**Proteome of Megasphaera elsdenii and Butyrivibrio fibrisolvens co-cultures grown on fructose (1 to 213 of 2139)**

Megasphaera elsdenii is a rumen bacterium known for fermenting lactate to short-chain fatty acids. Butyrivibrio fibrisolvens is a rumen polysaccharide degrader that produces butyrate. The two were grown together in YCFA medium with fructose, and the proteins of both species in the cell pellet were measured together.

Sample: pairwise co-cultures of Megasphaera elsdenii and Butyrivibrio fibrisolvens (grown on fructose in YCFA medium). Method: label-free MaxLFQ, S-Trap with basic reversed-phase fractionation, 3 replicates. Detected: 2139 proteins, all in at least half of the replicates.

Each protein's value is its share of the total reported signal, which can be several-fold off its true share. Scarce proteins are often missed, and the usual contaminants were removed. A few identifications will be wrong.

Rank	Id	Name	Organism	Amount (ppm)
1	SHI83999.1	glyceraldehyde 3-phosphate dehydrogenase	Butyrivibrio fibrisolvens	20000
2	AVO74418.1	elongation factor Tu	Megasphaera elsdenii	19000
3	SHI46994.1	arabinogalactan oligomer / maltooligosaccharide transport system substrate-binding protein	Butyrivibrio fibrisolvens	18000
4	AVO74970.1	electron transfer flavoprotein subunit alpha/FixB family protein	Megasphaera elsdenii	15000
5	etfB	Electron transfer flavoprotein subunit beta	Megasphaera elsdenii	12000
6	AVO74968.1	acyl-CoA dehydrogenase, short-chain specific	Megasphaera elsdenii	12000
7	AVO75011.1	outer membrane insertion signal	Megasphaera elsdenii	11000
8	SHI29118.1	multiple sugar transport system ATP-binding protein	Butyrivibrio fibrisolvens	11000
9	SHI84055.1	phosphoglycerate kinase	Butyrivibrio fibrisolvens	9700
10	SHI26979.1	elongation factor Tu	Butyrivibrio fibrisolvens	8900
11	AVO73523.1	crotonase	Megasphaera elsdenii	8400
12	SHI15944.1	chaperonin GroEL	Butyrivibrio fibrisolvens	8000
13	SHI29334.1	DNA-binding protein HU-beta	Butyrivibrio fibrisolvens	7800
14	SHH83935.1	pyruvate phosphate dikinase	Butyrivibrio fibrisolvens	7800
15	SHI72300.1	electron transfer flavoprotein beta subunit	Butyrivibrio fibrisolvens	7800
16	SHI12787.1	DNA-binding protein HU-beta	Butyrivibrio fibrisolvens	7700
17	SHI72467.1	acetyl-CoA C-acetyltransferase	Butyrivibrio fibrisolvens	7600
18	SHI15246.1	elongation factor Ts	Butyrivibrio fibrisolvens	7000
19	AVO74408.1	NADP-specific glutamate dehydrogenase	Megasphaera elsdenii	6900
20	SHH02046.1	GGGtGRT protein	Butyrivibrio fibrisolvens	6700
21	SHI98393.1	trigger factor	Butyrivibrio fibrisolvens	6600
22	AVO73524.1	3-hydroxybutyryl-CoA dehydrogenase	Megasphaera elsdenii	6400
23	SHI72378.1	3-hydroxybutyryl-CoA dehydrogenase	Butyrivibrio fibrisolvens	6200
24	SHI26939.1	large subunit ribosomal protein L10	Butyrivibrio fibrisolvens	6100
25	AVO74657.1	acetyl-CoA C-acetyltransferase	Megasphaera elsdenii	6100
26	SHI26946.1	large subunit ribosomal protein L7/L12	Butyrivibrio fibrisolvens	6100
27	SHI17362.1	flagellin	Butyrivibrio fibrisolvens	6100
28	SHI27042.1	large subunit ribosomal protein L29	Butyrivibrio fibrisolvens	5900
29	AVO74656.1	acetyl-CoA C-acetyltransferase	Megasphaera elsdenii	5900
30	AVO75295.1	HU family DNA-binding protein	Megasphaera elsdenii	5700
31	SHH02081.1	NifU homolog involved in Fe-S cluster formation	Butyrivibrio fibrisolvens	5700
32	SHI27063.1	large subunit ribosomal protein L5	Butyrivibrio fibrisolvens	5600
33	SHH12853.1	oligopeptide transport system substrate-binding protein	Butyrivibrio fibrisolvens	5300
34	SHI72338.1	butyryl-CoA dehydrogenase	Butyrivibrio fibrisolvens	5300
35	AVO75048.1	pyruvate:ferredoxin (flavodoxin) oxidoreductase	Megasphaera elsdenii	5300
36	SHI27005.1	large subunit ribosomal protein L4	Butyrivibrio fibrisolvens	5100
37	AVO74033.1	regulator	Megasphaera elsdenii	5100
38	SHI70787.1	putative aldouronate transport system substrate-binding protein	Butyrivibrio fibrisolvens	5100
39	SHI84552.1	small subunit ribosomal protein S1	Butyrivibrio fibrisolvens	5000
40	SHI27010.1	large subunit ribosomal protein L23	Butyrivibrio fibrisolvens	4900
41	SHH53499.1	glutamate dehydrogenase (NADP+)	Butyrivibrio fibrisolvens	4800
42	AVO74884.1	FAD-binding oxidoreductase	Megasphaera elsdenii	4800
43	SHI02920.1	superoxide reductase	Butyrivibrio fibrisolvens	4800
44	AVO74075.1	50S ribosomal protein L10	Megasphaera elsdenii	4800
45	AVO74018.1	4-hydroxybutyryl-CoA dehydratase	Megasphaera elsdenii	4700
46	SHI27053.1	large subunit ribosomal protein L14	Butyrivibrio fibrisolvens	4600
47	SHI72257.1	electron transfer flavoprotein alpha subunit	Butyrivibrio fibrisolvens	4600
48	SHI24056.1	Acetyl-CoA carboxylase, carboxyltransferase component	Butyrivibrio fibrisolvens	4500
49	SHH69157.1	putative multiple sugar transport system substrate-binding protein	Butyrivibrio fibrisolvens	4400
50	SHI72426.1	enoyl-CoA hydratase	Butyrivibrio fibrisolvens	4300
51	SHI26151.1	fructose-bisphosphate aldolase, class II	Butyrivibrio fibrisolvens	4300
52	SHI28581.1	formate C-acetyltransferase	Butyrivibrio fibrisolvens	4200
53	SHI27087.1	large subunit ribosomal protein L18	Butyrivibrio fibrisolvens	4200
54	SHI27106.1	large subunit ribosomal protein L15	Butyrivibrio fibrisolvens	4200
55	AVO73558.1	PLP-dependent aminotransferase family protein	Megasphaera elsdenii	4100
56	SHI84107.1	triosephosphate isomerase	Butyrivibrio fibrisolvens	4100
57	SHI27194.1	large subunit ribosomal protein L13	Butyrivibrio fibrisolvens	4100
58	SHI98348.1	ATP-dependent Clp protease, protease subunit	Butyrivibrio fibrisolvens	4100
59	SHI34919.1	phosphoenolpyruvate carboxykinase (ATP)	Butyrivibrio fibrisolvens	3900
60	SHH48242.1	large subunit ribosomal protein L19	Butyrivibrio fibrisolvens	3900
61	SHI23304.1	large subunit ribosomal protein L21	Butyrivibrio fibrisolvens	3900
62	SHI27198.1	small subunit ribosomal protein S9	Butyrivibrio fibrisolvens	3800
63	SHI27058.1	large subunit ribosomal protein L24	Butyrivibrio fibrisolvens	3800
64	SHI27100.1	large subunit ribosomal protein L30	Butyrivibrio fibrisolvens	3700
65	SHH89614.1	glucose-6-phosphate isomerase	Butyrivibrio fibrisolvens	3600
66	SHI25606.1	2-dehydro-3-deoxyphosphogluconate aldolase / (4S)-4-hydroxy-2-oxoglutarate aldolase	Butyrivibrio fibrisolvens	3600
67	SHI26994.1	SSU ribosomal protein S10P	Butyrivibrio fibrisolvens	3500
68	SHI27080.1	large subunit ribosomal protein L6	Butyrivibrio fibrisolvens	3500
69	SHI26927.1	large subunit ribosomal protein L1	Butyrivibrio fibrisolvens	3500
70	AVO74508.1	type I glyceraldehyde-3-phosphate dehydrogenase	Megasphaera elsdenii	3300
71	SHI26862.1	phosphate butyryltransferase	Butyrivibrio fibrisolvens	3300
72	SHI15256.1	small subunit ribosomal protein S2	Butyrivibrio fibrisolvens	3200
73	AVO75195.1	F0F1 ATP synthase subunit beta	Megasphaera elsdenii	3200
74	SHI27032.1	small subunit ribosomal protein S3	Butyrivibrio fibrisolvens	3100
75	SHI53714.1	L-fucose isomerase	Butyrivibrio fibrisolvens	3100
76	SHI26869.1	butyrate kinase	Butyrivibrio fibrisolvens	2900
77	SHH45839.1	basic membrane protein A	Butyrivibrio fibrisolvens	2900
78	SHI58327.1	ribosome recycling factor	Butyrivibrio fibrisolvens	2800
79	SHI24041.1	Biotin-requiring enzyme	Butyrivibrio fibrisolvens	2800
80	SHI20779.1	molecular chaperone DnaK	Butyrivibrio fibrisolvens	2800
81	SHI27016.1	large subunit ribosomal protein L2	Butyrivibrio fibrisolvens	2800
82	SHI27093.1	small subunit ribosomal protein S5	Butyrivibrio fibrisolvens	2700
83	AVO73690.1	co-chaperone GroES	Megasphaera elsdenii	2700
84	SHH53624.1	elongation factor P	Butyrivibrio fibrisolvens	2700
85	SHI17667.1	raffinose/stachyose/melibiose transport system substrate-binding protein	Butyrivibrio fibrisolvens	2700
86	SHI15958.1	chaperonin GroES	Butyrivibrio fibrisolvens	2600
87	SHI26974.1	elongation factor G	Butyrivibrio fibrisolvens	2600
88	AVO75044.1	acetate kinase	Megasphaera elsdenii	2600
89	AVO74322.1	phosphate acetyltransferase	Megasphaera elsdenii	2600
90	SHI29611.1	fructose-bisphosphate aldolase, class II	Butyrivibrio fibrisolvens	2500
91	SHI04622.1	pyruvate-ferredoxin/flavodoxin oxidoreductase	Butyrivibrio fibrisolvens	2500
92	AVO74582.1	bifunctional 4-hydroxy-3-methylbut-2-enyl diphosphate reductase/30S ribosomal protein S1	Megasphaera elsdenii	2500
93	AVO73943.1	pyruvate:ferredoxin (flavodoxin) oxidoreductase	Megasphaera elsdenii	2500
94	SHI27642.1	diaminopimelate dehydrogenase	Butyrivibrio fibrisolvens	2500
95	SHI27161.1	large subunit ribosomal protein L17	Butyrivibrio fibrisolvens	2500
96	SHH48055.1	small subunit ribosomal protein S16	Butyrivibrio fibrisolvens	2500
97	SHI05024.1	single-strand DNA-binding protein	Butyrivibrio fibrisolvens	2400
98	AVO73689.1	chaperonin GroEL	Megasphaera elsdenii	2400
99	SHI40397.1	cold shock protein (beta-ribbon, CspA family)	Butyrivibrio fibrisolvens	2400
100	AVO74031.1	serine dehydratase subunit alpha family protein	Megasphaera elsdenii	2400
101	AVO74620.1	pyruvate:ferredoxin (flavodoxin) oxidoreductase	Megasphaera elsdenii	2400
102	SHI20685.1	PTS HPr component phosphorylation site	Butyrivibrio fibrisolvens	2400
103	SHI27072.1	small subunit ribosomal protein S8	Butyrivibrio fibrisolvens	2400
104	AVO74289.1	hypothetical protein C6362_04670	Megasphaera elsdenii	2300
105	AVO75038.1	hypothetical protein C6362_08905	Megasphaera elsdenii	2300
106	AVO75285.1	ribosome recycling factor	Megasphaera elsdenii	2300
107	AVO74305.1	FAD-dependent oxidoreductase	Megasphaera elsdenii	2300
108	SHI72508.1	putative sigma-54 modulation protein	Butyrivibrio fibrisolvens	2300
109	SHI24023.1	oxaloacetate decarboxylase, alpha subunit	Butyrivibrio fibrisolvens	2300
110	SHI28609.1	protein of unknown function	Butyrivibrio fibrisolvens	2200
111	AVO74792.1	cell division protein FtsZ	Megasphaera elsdenii	2200
112	SHI26952.1	DNA-directed RNA polymerase subunit beta	Butyrivibrio fibrisolvens	2200
113	AVO74243.1	dinitrogenase iron-molybdenum cofactor biosynthesis protein	Megasphaera elsdenii	2200
114	SHI26920.1	large subunit ribosomal protein L11	Butyrivibrio fibrisolvens	2200
115	AVO75593.1	glycerol kinase	Megasphaera elsdenii	2200
116	AVO74295.1	FAD/NAD(P)-binding oxidoreductase	Megasphaera elsdenii	2200
117	SHI27155.1	DNA-directed RNA polymerase subunit alpha	Butyrivibrio fibrisolvens	2100
118	SHI85291.1	deoxyribose-phosphate aldolase	Butyrivibrio fibrisolvens	2100
119	AVO74805.1	trigger factor	Megasphaera elsdenii	2100
120	SHI18757.1	Rubrerythrin	Butyrivibrio fibrisolvens	2100
121	SHH43614.1	small subunit ribosomal protein S20	Butyrivibrio fibrisolvens	2100
122	SHI26968.1	small subunit ribosomal protein S7	Butyrivibrio fibrisolvens	2000
123	AVO73846.1	FprA family A-type flavoprotein	Megasphaera elsdenii	2000
124	AVO74125.1	desulfoferrodoxin	Megasphaera elsdenii	2000
125	SHI70121.1	hypothetical protein SAMN02745229_03482	Butyrivibrio fibrisolvens	1900
126	SHI24093.1	SSU ribosomal protein S21P	Butyrivibrio fibrisolvens	1900
127	SHI28932.1	transcription elongation factor GreA	Butyrivibrio fibrisolvens	1900
128	AVO74635.1	elongation factor P	Megasphaera elsdenii	1900
129	SHH70392.1	transketolase	Butyrivibrio fibrisolvens	1900
130	SHH02238.1	aspartate-semialdehyde dehydrogenase	Butyrivibrio fibrisolvens	1900
131	AVO75283.1	translation elongation factor Ts	Megasphaera elsdenii	1800
132	SHI52269.1	peptidyl-prolyl cis-trans isomerase B (cyclophilin B)	Butyrivibrio fibrisolvens	1800
133	SHI27138.1	small subunit ribosomal protein S13	Butyrivibrio fibrisolvens	1800
134	SHI58236.1	Polymer-forming protein	Butyrivibrio fibrisolvens	1800
135	SHI53613.1	F-type H+-transporting ATPase subunit beta	Butyrivibrio fibrisolvens	1800
136	AVO75334.1	6,7-dimethyl-8-ribityllumazine synthase	Megasphaera elsdenii	1800
137	SHH85517.1	4-methyl-5(b-hydroxyethyl)-thiazole monophosphate biosynthesis	Butyrivibrio fibrisolvens	1800
138	AVO74450.1	DNA-directed RNA polymerase subunit alpha	Megasphaera elsdenii	1700
139	SHI27000.1	large subunit ribosomal protein L3	Butyrivibrio fibrisolvens	1700
140	AVO74417.1	elongation factor G	Megasphaera elsdenii	1700
141	SHI59259.1	small subunit ribosomal protein S15	Butyrivibrio fibrisolvens	1700
142	AVO74180.1	HPr family phosphocarrier protein	Megasphaera elsdenii	1600
143	SHI27048.1	small subunit ribosomal protein S17	Butyrivibrio fibrisolvens	1600
144	AVO74144.1	flagellar motor protein MotB	Megasphaera elsdenii	1600
145	AVO73819.1	BREX-3 system P-loop-containing protein BrxF	Megasphaera elsdenii	1600
146	AVO74387.1	elongation factor Tu	Megasphaera elsdenii	1600
147	AVO74300.1	lactate utilization protein C	Megasphaera elsdenii	1600
148	AVO75193.1	F0F1 ATP synthase subunit alpha	Megasphaera elsdenii	1600
149	SHI04307.1	stage V sporulation protein G	Butyrivibrio fibrisolvens	1500
150	AVO75202.1	manganese-dependent inorganic pyrophosphatase	Megasphaera elsdenii	1500
151	SHI24166.1	DNA-binding regulatory protein, YebC/PmpR family	Butyrivibrio fibrisolvens	1500
152	SHI23321.1	large subunit ribosomal protein L27	Butyrivibrio fibrisolvens	1500
153	SHI59313.1	polyribonucleotide nucleotidyltransferase	Butyrivibrio fibrisolvens	1500
154	AVO73923.1	rubrerythrin family protein	Megasphaera elsdenii	1500
155	SHH89305.1	putative multiple sugar transport system substrate-binding protein	Butyrivibrio fibrisolvens	1500
156	WP_014015309.1	acetyl-CoA hydrolase/transferase family protein	Megasphaera elsdenii	1500
157	SHI26914.1	transcription antitermination protein nusG	Butyrivibrio fibrisolvens	1400
158	SHI28351.1	dTDP-glucose 4,6-dehydratase	Butyrivibrio fibrisolvens	1400
159	SHI18534.1	Uncharacterized protein, pyridoxamine 5'-phosphate oxidase (PNPOx-like) family	Butyrivibrio fibrisolvens	1400
160	SHI17678.1	sucrose phosphorylase	Butyrivibrio fibrisolvens	1400
161	AVO74076.1	50S ribosomal protein L1	Megasphaera elsdenii	1400
162	SHH70425.1	transketolase	Butyrivibrio fibrisolvens	1400
163	AVO75468.1	DUF541 domain-containing protein	Megasphaera elsdenii	1400
164	SHJ05842.1	phosphoglucomutase	Butyrivibrio fibrisolvens	1400
165	SHI20832.1	aldose 1-epimerase	Butyrivibrio fibrisolvens	1300
166	AVO74036.1	ATP-binding protein	Megasphaera elsdenii	1300
167	SHI46071.1	cysteine synthase A	Butyrivibrio fibrisolvens	1300
168	AVO73717.1	IMP dehydrogenase	Megasphaera elsdenii	1300
169	SHI86308.1	putative endopeptidase	Butyrivibrio fibrisolvens	1300
170	AVO74077.1	50S ribosomal protein L11	Megasphaera elsdenii	1300
171	AVO74047.1	hypothetical protein C6362_03280	Megasphaera elsdenii	1300
172	AVO73519.1	molecular chaperone DnaK	Megasphaera elsdenii	1300
173	AVO73554.1	cold shock domain-containing protein	Megasphaera elsdenii	1300
174	SHI15931.1	adenine phosphoribosyltransferase	Butyrivibrio fibrisolvens	1200
175	AVO74512.1	triose-phosphate isomerase	Megasphaera elsdenii	1200
176	SHI17688.1	alpha-galactosidase	Butyrivibrio fibrisolvens	1200
177	SHI93832.1	hypothetical protein SAMN02745229_03866	Butyrivibrio fibrisolvens	1200
178	SHH93898.1	DNA-binding protein HU-beta	Butyrivibrio fibrisolvens	1200
179	SHI22822.1	ketol-acid reductoisomerase	Butyrivibrio fibrisolvens	1200
180	SHI17607.1	hypothetical protein SAMN02745229_01871	Butyrivibrio fibrisolvens	1200
181	SHI29565.1	alpha-glucosidase	Butyrivibrio fibrisolvens	1200
182	SHI26962.1	SSU ribosomal protein S12P	Butyrivibrio fibrisolvens	1100
183	SHI27149.1	small subunit ribosomal protein S4	Butyrivibrio fibrisolvens	1100
184	SHI26080.1	S-ribosylhomocysteine lyase /quorum-sensing autoinducer 2 (AI-2) synthesis protein LuxS	Butyrivibrio fibrisolvens	1100
185	SHH12083.1	Leucyl aminopeptidase (aminopeptidase T)	Butyrivibrio fibrisolvens	1100
186	SHH03206.1	6-phosphogluconolactonase	Butyrivibrio fibrisolvens	1100
187	AVO74959.1	Fe-S cluster assembly ATPase SufC	Megasphaera elsdenii	1100
188	SHI40166.1	threonyl-tRNA synthetase	Butyrivibrio fibrisolvens	1100
189	SHH82532.1	3-deoxy-D-arabinoheptulosonate-7-phosphate synthase	Butyrivibrio fibrisolvens	1100
190	SHH47466.1	phosphate acetyltransferase	Butyrivibrio fibrisolvens	1100
191	SHI27026.1	large subunit ribosomal protein L22	Butyrivibrio fibrisolvens	1100
192	SHI29268.1	Uncharacterized conserved protein YaaN involved in tellurite resistance	Butyrivibrio fibrisolvens	1000
193	SHH52740.1	phosphocarrier protein	Butyrivibrio fibrisolvens	1000
194	SHH42211.1	phosphoserine aminotransferase apoenzyme	Butyrivibrio fibrisolvens	1000
195	SHI17354.1	flagellin	Butyrivibrio fibrisolvens	1000
196	SHH12914.1	phosphoglycerate mutase	Butyrivibrio fibrisolvens	1000
197	AVO73822.1	transcription elongation factor GreA	Megasphaera elsdenii	1000
198	SHI53514.1	F-type H+-transporting ATPase subunit alpha	Butyrivibrio fibrisolvens	1000
199	SHI11560.1	large subunit ribosomal protein L20	Butyrivibrio fibrisolvens	1000
200	SHI36298.1	6-phosphofructokinase	Butyrivibrio fibrisolvens	1000
201	AVO74836.1	S-layer homology domain-containing protein	Megasphaera elsdenii	1000
202	SHI56469.1	spoIIIJ-associated protein	Butyrivibrio fibrisolvens	980
203	AVO74436.1	30S ribosomal protein S8	Megasphaera elsdenii	950
204	AVO73736.1	LL-diaminopimelate aminotransferase	Megasphaera elsdenii	950
205	SHI27021.1	small subunit ribosomal protein S19	Butyrivibrio fibrisolvens	950
206	AVO73850.1	universal stress protein	Megasphaera elsdenii	940
207	AVO74960.1	Fe-S cluster assembly protein SufB	Megasphaera elsdenii	930
208	SHH88963.1	hypothetical protein SAMN02745229_01087	Butyrivibrio fibrisolvens	930
209	SHI11490.1	Adenylosuccinate synthetase	Butyrivibrio fibrisolvens	920
210	AVO74074.1	50S ribosomal protein L7/L12	Megasphaera elsdenii	920
211	SHI20792.1	molecular chaperone GrpE	Butyrivibrio fibrisolvens	920
212	SHI26144.1	hypothetical protein SAMN02745229_02531	Butyrivibrio fibrisolvens	910
213	AVO75013.1	ribosome-associated translation inhibitor RaiA	Megasphaera elsdenii	910

Both partners contribute heavily to the top. B. fibrisolvens supplies glyceraldehyde-3-phosphate dehydrogenase, sugar ABC transporter components, DNA-binding HU proteins and flagellin. M. elsdenii supplies elongation factor Tu, electron transfer flavoproteins, short-chain acyl-CoA dehydrogenase and crotonase. Each species carries its own set of butyryl-CoA-forming enzymes.